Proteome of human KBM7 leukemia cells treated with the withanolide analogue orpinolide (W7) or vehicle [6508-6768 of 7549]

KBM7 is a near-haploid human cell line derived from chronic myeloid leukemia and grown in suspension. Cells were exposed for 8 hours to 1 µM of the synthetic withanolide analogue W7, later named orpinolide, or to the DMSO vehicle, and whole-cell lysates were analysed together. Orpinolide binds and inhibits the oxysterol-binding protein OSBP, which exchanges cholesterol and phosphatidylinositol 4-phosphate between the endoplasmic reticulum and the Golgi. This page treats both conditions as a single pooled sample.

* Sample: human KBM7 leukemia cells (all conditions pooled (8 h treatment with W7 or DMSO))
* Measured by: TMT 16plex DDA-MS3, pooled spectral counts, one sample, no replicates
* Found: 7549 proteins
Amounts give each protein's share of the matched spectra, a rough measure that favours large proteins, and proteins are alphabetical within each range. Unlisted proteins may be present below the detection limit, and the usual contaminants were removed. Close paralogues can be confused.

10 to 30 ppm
* ABRACL, Costars family protein ABRACL
* ACAD11, Acyl-CoA dehydrogenase family member 11
* ADIPOR2, Adiponectin receptor protein 2
* AIG1, Androgen-induced gene 1 protein
* ANAPC10, Anaphase-promoting complex subunit 10
* ANGEL1, Protein angel homolog 1
* ANGPT1, Angiopoietin-1
* ANKRD39, Ankyrin repeat domain-containing protein 39
* AP3M2, AP-3 complex subunit mu-2
* AP4B1, AP-4 complex subunit beta-1
* AP4S1, AP-4 complex subunit sigma-1
* APBB2, Amyloid beta precursor protein binding family B member 2
* APLF, Aprataxin and PNK-like factor
* ARFRP1, ADP-ribosylation factor-related protein 1
* ARHGAP31, Rho GTPase-activating protein 31
* ARL2BP, ADP-ribosylation factor-like protein 2-binding protein
* ARSD, Arylsulfatase D
* ARV1, Protein ARV1
* ASB3, Ankyrin repeat and SOCS box protein 3
* ATF1, Cyclic AMP-dependent transcription factor ATF-1
* ATG16L2, Protein Atg16l2
* ATG4A, Cysteine protease ATG4A
* ATP11B, Phospholipid-transporting ATPase IF
* BEGAIN, Brain-enriched guanylate kinase-associated protein
* BEND4, BEN domain-containing protein 4
* BMX, Cytoplasmic tyrosine-protein kinase BMX
* BTN2A1, Butyrophilin subfamily 2 member A1
* C1GALT1C1, C1GALT1-specific chaperone 1
* C6orf120, UPF0669 protein C6orf120
* C8orf76, Uncharacterized protein C8orf76
* CAND2, Cullin-associated NEDD8-dissociated protein 2
* CARD19, Caspase recruitment domain-containing protein 19
* CASKIN1, Caskin-1
* CCNYL1, Cyclin-Y-like protein 1
* CD244, Natural killer cell receptor 2B4
* CD53, Leukocyte surface antigen CD53
* CDR2L, Cerebellar degeneration-related protein 2-like
* CEP57, Centrosomal protein of 57 kDa
* CEP72, Centrosomal protein of 72 kDa
* CERS5, Ceramide synthase 5
* CETN3, Centrin-3
* CHCHD7, Coiled-coil-helix-coiled-coil-helix domain-containing protein 7
* CHRAC1, Chromatin accessibility complex protein 1
* CHST12, Carbohydrate sulfotransferase 12
* CISH, Cytokine-inducible SH2-containing protein
* CLP1, Polyribonucleotide 5'-hydroxyl-kinase Clp1
* CLSTN3, Calsyntenin-3
* CMSS1, Protein CMSS1
* CNNM2, Metal transporter CNNM2
* CNOT8, CCR4-NOT transcription complex subunit 8
* COL9A2, Collagen alpha-2(IX) chain
* COMMD2, COMM domain-containing protein 2
* COMMD8, COMM domain-containing protein 8
* COQ4, Ubiquinone biosynthesis protein COQ4 homolog, mitochondrial
* COQ7, NADPH-dependent 3-demethoxyubiquinone 3-hydroxylase, mitochondrial
* CTAGE1, cTAGE family member 2
* DDB2, DNA damage-binding protein 2
* DERL2, Derlin-2
* DHX40, Probable ATP-dependent RNA helicase DHX40
* DMAC2, Distal membrane-arm assembly complex protein 2
* DNAJB9, DnaJ homolog subfamily B member 9
* DNAJC12, DnaJ homolog subfamily C member 12
* DOCK1, Dedicator of cytokinesis protein 1
* DPH3, Diphthamide biosynthesis protein 3
* DTX2, Probable E3 ubiquitin-protein ligase DTX2
* DVL1, Segment polarity protein dishevelled homolog DVL-1
* EIF2AK1, Eukaryotic translation initiation factor 2-alpha kinase 1
* ELL2, RNA polymerase II elongation factor ELL2
* EMC4, ER membrane protein complex subunit 4
* EMC6, ER membrane protein complex subunit 6
* EMILIN2, EMILIN-2
* ENPP4, Bis(5'-adenosyl)-triphosphatase ENPP4
* ENSEMBL:ENSBTAP00000037665, (Bos taurus) similar to Pregnancy zone protein, partial
* EPC1, Enhancer of polycomb homolog 1
* ESCO1, N-acetyltransferase ESCO1
* FAM117B, Protein FAM117B
* FAM135A, Protein FAM135A
* FASTKD1, FAST kinase domain-containing protein 1, mitochondrial
* FBN1, Fibrillin-1
* FBXO7, F-box only protein 7
* FHIP2B, FHF complex subunit HOOK-interacting protein 2B
* FOXJ3, Forkhead box protein J3
* FUNDC1, FUN14 domain-containing protein 1
* GALNT12, Polypeptide N-acetylgalactosaminyltransferase 12
* GCSAML, Germinal center-associated signaling and motility-like protein
* GEMIN6, Gem-associated protein 6
* GGPS1, Geranylgeranyl pyrophosphate synthase
* GIMAP2, GTPase IMAP family member 2
* GLTP, Glycolipid transfer protein
* GMPPA, Mannose-1-phosphate guanylyltransferase regulatory subunit alpha
* GPC6, Glypican-6
* GTF2H4, General transcription factor IIH subunit 4
* GTF3C6, General transcription factor 3C polypeptide 6
* GXYLT1, Glucoside xylosyltransferase 1
* HAGHL, Hydroxyacylglutathione hydrolase-like protein
* HDHD3, Haloacid dehalogenase-like hydrolase domain-containing protein 3
* HEATR5A, HEAT repeat-containing protein 5A
* HINT3, Adenosine 5'-monophosphoramidase HINT3
* HLA-DQB1, HLA class II histocompatibility antigen, DQ beta 1 chain
* HNMT, Histamine N-methyltransferase
* HSDL1, Inactive hydroxysteroid dehydrogenase-like protein 1
* IAH1, Isoamyl acetate-hydrolyzing esterase 1 homolog
* ICAM5, Intercellular adhesion molecule 5
* IFI30, Gamma-interferon-inducible lysosomal thiol reductase
* ILRUN, Protein ILRUN
* IMPA2, Inositol monophosphatase 2
* INPP5A, Inositol polyphosphate-5-phosphatase A
* INTS5, Integrator complex subunit 5
* INTS6L, Integrator complex subunit 6-like
* IPPK, Inositol-pentakisphosphate 2-kinase
* IQCB1, IQ calmodulin-binding motif-containing protein 1
* IQCC, IQ domain-containing protein C
* ISCA1, Iron-sulfur cluster assembly 1 homolog, mitochondrial
* ITGA1, Integrin alpha-1
* ITPKA, Inositol-trisphosphate 3-kinase A
* JAGN1, Protein jagunal homolog 1
* JUN, Transcription factor Jun
* KBTBD7, Kelch repeat and BTB domain-containing protein 7
* KCTD5, BTB/POZ domain-containing protein KCTD5
* KDM4D, Lysine-specific demethylase 4D
* KGD4, Alpha-ketoglutarate dehydrogenase component 4
* KIAA0319L, Dyslexia-associated protein KIAA0319-like protein
* KIAA0753, Protein moonraker
* KIF1C, Kinesin-like protein KIF1C
* KLHL22, Kelch-like protein 22
* KLHL42, Kelch-like protein 42
* KLHL7, Kelch-like protein 7
* KXD1, KxDL motif-containing protein 1
* LCLAT1, Lysocardiolipin acyltransferase 1
* LRP6, Low-density lipoprotein receptor-related protein 6
* LRRC14, Leucine-rich repeat-containing protein 14
* LTBP4, Latent-transforming growth factor beta-binding protein 4
* LYRM2, LYR motif-containing protein 2
* LYSMD2, LysM and putative peptidoglycan-binding domain-containing protein 2
* MAP3K11, Mitogen-activated protein kinase kinase kinase 11
* MFAP3, Microfibril-associated glycoprotein 3
* MIB2, E3 ubiquitin-protein ligase MIB2
* MIEF1, Mitochondrial dynamics protein MIEF1
* MIF4GD, MIF4G domain-containing protein
* MMACHC, Cyanocobalamin reductase / alkylcobalamin dealkylase
* MPST, 3-mercaptopyruvate sulfurtransferase
* MRPL18, Large ribosomal subunit protein uL18m
* MRPL27, Large ribosomal subunit protein bL27m
* MRPL44, Large ribosomal subunit protein mL44
* MRPS24, Small ribosomal subunit protein uS3m
* MRPS33, Small ribosomal subunit protein mS33
* MRS2, Magnesium transporter MRS2 homolog, mitochondrial
* MSL2, E3 ubiquitin-protein ligase MSL2
* MT1M, Metallothionein-1M
* MTHFSD, Methenyltetrahydrofolate synthase domain-containing protein
* NCS1, Neuronal calcium sensor 1
* NDRG2, Protein NDRG2
* NECTIN1, Nectin-1
* NEK3, Serine/threonine-protein kinase Nek3
* NEMP2, Nuclear envelope integral membrane protein 2
* NFKBIL1, NF-kappa-B inhibitor-like protein 1
* PARL, Presenilin-associated rhomboid-like protein, mitochondrial
* PCTP, Phosphatidylcholine transfer protein
* PDSS1, All trans-polyprenyl-diphosphate synthase PDSS1
* PDSS2, All trans-polyprenyl-diphosphate synthase PDSS2
* PER3, Period circadian protein homolog 3
* PEX13, Peroxisomal membrane protein PEX13
* PEX6, Peroxisomal ATPase PEX6
* PFKFB4, 6-phosphofructo-2-kinase/fructose-2,6-bisphosphatase 4
* PLEKHA1, Pleckstrin homology domain-containing family A member 1
* PLEKHG3, Pleckstrin homology domain-containing family G member 3
* PLSCR1, Phospholipid scramblase 1
* PNMA8A, Paraneoplastic antigen-like protein 8A
* POLR1H, DNA-directed RNA polymerase I subunit RPA12
* POLR3F, DNA-directed RNA polymerase III subunit RPC6
* POLR3GL, DNA-directed RNA polymerase III subunit RPC7-like
* POU2F2, POU domain, class 2, transcription factor 2
* PPCDC, Phosphopantothenoylcysteine decarboxylase
* PPM1L, Protein phosphatase 1L
* PPP2R3C, Serine/threonine-protein phosphatase 2A regulatory subunit B'' subunit gamma
* PPT2, Lysosomal thioesterase PPT2
* PRKAR1B, cAMP-dependent protein kinase type I-beta regulatory subunit
* PRKAR2B, cAMP-dependent protein kinase type II-beta regulatory subunit
* PRSS57, Serine protease 57
* PTCD2, Pentatricopeptide repeat-containing protein 2, mitochondrial
* PTP4A2, Protein tyrosine phosphatase type IVA 2
* PTPDC1, Protein tyrosine phosphatase domain-containing protein 1
* PTPMT1, Phosphatidylglycerophosphatase and protein-tyrosine phosphatase 1
* PVR, Poliovirus receptor
* PWWP3A, PWWP domain-containing DNA repair factor 3A
* QPCTL, Glutaminyl-peptide cyclotransferase-like protein
* RAB39B, Ras-related protein Rab-39B
* RBFA, Putative ribosome-binding factor A, mitochondrial
* RBKS, Ribokinase
* RGL2, Ral guanine nucleotide dissociation stimulator-like 2
* RNF185, E3 ubiquitin-protein ligase RNF185
* RNF7, RING-box protein 2
* RPP21, Ribonuclease P protein subunit p21
* RRP36, Ribosomal RNA processing protein 36 homolog
* RTN4IP1, NAD(P)H oxidoreductase RTN4IP1, mitochondrial
* RWDD2B, RWD domain-containing protein 2B
* RXRA, Retinoic acid receptor RXR-alpha
* SDHAF2, Succinate dehydrogenase assembly factor 2, mitochondrial
* SDHAF3, Succinate dehydrogenase assembly factor 3, mitochondrial
* SDR39U1, Epimerase family protein SDR39U1
* SEC11C, Signal peptidase complex catalytic subunit SEC11C
* SELENOK, Selenoprotein K
* SHB, SH2 domain-containing adapter protein B
* SHROOM1, Protein Shroom1
* SIRT2, NAD-dependent protein deacetylase sirtuin-2
* SLC25A28, Mitoferrin-2
* SLC35E1, Solute carrier family 35 member E1
* SLX4IP, Protein SLX4IP
* SMIM7, Small integral membrane protein 7
* SPNS1, Protein spinster homolog 1
* STRIP2, Striatin-interacting protein 2
* STYX, Serine/threonine/tyrosine-interacting protein
* SURF1, Surfeit locus protein 1
* SUSD1, Sushi domain-containing protein 1
* SUV39H2, Histone-lysine N-methyltransferase SUV39H2
* SVIP, Small VCP/p97-interacting protein
* TAF10, Transcription initiation factor TFIID subunit 10
* TBC1D20, TBC1 domain family member 20
* TECPR1, Tectonin beta-propeller repeat-containing protein 1
* TEPSIN, AP-4 complex accessory subunit Tepsin
* THAP11, THAP domain-containing protein 11
* THEM4, Acyl-coenzyme A thioesterase THEM4
* THEMIS2, Protein THEMIS2
* THUMPD2, U6 snRNA (guanine-N(2))-methyltransferase THUMPD2
* TIMP1, Metalloproteinase inhibitor 1
* TIPIN, TIMELESS-interacting protein
* TLE4, Transducin-like enhancer protein 4
* TMEM175, Endosomal/lysosomal proton channel TMEM175
* TMEM68, DGAT1/2-independent enzyme synthesizing storage lipids
* TMEM87B, Transmembrane protein 87B
* TMUB2, Transmembrane and ubiquitin-like domain-containing protein 2
* TMX4, Thioredoxin-related transmembrane protein 4
* TPGS1, Tubulin polyglutamylase complex subunit 1
* TRDMT1, tRNA (cytosine(38)-C(5))-methyltransferase
* TSTD2, Thiosulfate sulfurtransferase/rhodanese-like domain-containing protein 2
* TUBA8, Tubulin alpha-8 chain
* TWSG1, Twisted gastrulation protein homolog 1
* UBIAD1, UbiA prenyltransferase domain-containing protein 1
* UNC119, Protein unc-119 homolog A
* UQCC4, Ubiquinol-cytochrome c reductase complex assembly factor 4
* USF1, Upstream stimulatory factor 1
* VAV3, Guanine nucleotide exchange factor VAV3
* VCF1, Protein VCF1
* WIPF2, WAS/WASL-interacting protein family member 2
* YRDC, Threonylcarbamoyl-AMP synthase
* ZBED5, Zinc finger BED domain-containing protein 5
* ZBTB16, Zinc finger and BTB domain-containing protein 16
* ZBTB9, Zinc finger and BTB domain-containing protein 9
* ZCCHC2, Zinc finger CCHC domain-containing protein 2
* ZDHHC20, Palmitoyltransferase ZDHHC20
* ZER1, Protein zer-1 homolog
* ZFHX4, Zinc finger homeobox protein 4
* ZNF12, Zinc finger protein 12
* ZNF174, Zinc finger protein 174
* ZNF286A, Zinc finger protein 286A
* ZNF394, Zinc finger protein 394
* ZNF696, Zinc finger protein 696
* ZNF827, Zinc finger protein 827
* ZNF844, Zinc finger protein 844
* ZSCAN2, Zinc finger and SCAN domain-containing protein 2
* ZSCAN26, Zinc finger and SCAN domain-containing protein 26